Title: LOC543476 Uncharacterized protein, Triticum aestivum

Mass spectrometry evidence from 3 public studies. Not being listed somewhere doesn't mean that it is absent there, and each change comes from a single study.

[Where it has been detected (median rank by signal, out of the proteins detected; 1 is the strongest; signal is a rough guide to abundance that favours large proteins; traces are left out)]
  wheat flour [rank 620 of 1900 (1 study)]

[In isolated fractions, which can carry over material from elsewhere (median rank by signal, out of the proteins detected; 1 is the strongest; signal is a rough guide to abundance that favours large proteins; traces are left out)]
  grain flour, albumin/globulin extract [rank 96 of 430 (1 study)]

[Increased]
  leaves of hydroponically grown wheat seedlings (cultivar Leningradskaya 6) | drought (20% PEG-6000, 8 days) vs control | 2.6× (n=3)